# Zymomonas mobilis hisD, Histidinol dehydrogenase

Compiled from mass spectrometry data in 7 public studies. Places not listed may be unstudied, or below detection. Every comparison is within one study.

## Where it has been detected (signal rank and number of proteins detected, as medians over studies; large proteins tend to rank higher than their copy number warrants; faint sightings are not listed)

• cultured cells	rank 79 of 1500 (7 studies, 41 to 130)

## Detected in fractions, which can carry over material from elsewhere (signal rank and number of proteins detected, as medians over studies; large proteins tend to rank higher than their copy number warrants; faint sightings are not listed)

• cultured cells, culture medium	rank 49 of 1200 (1 study)

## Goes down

• extracellular fraction (culture supernatant) of Zymomonas mobilis ZM4 expressing Caulobacter crescentus glycosyl hydrolase GH3; cellobiose-adapted growth vs glucose growth: 2-fold (n=3)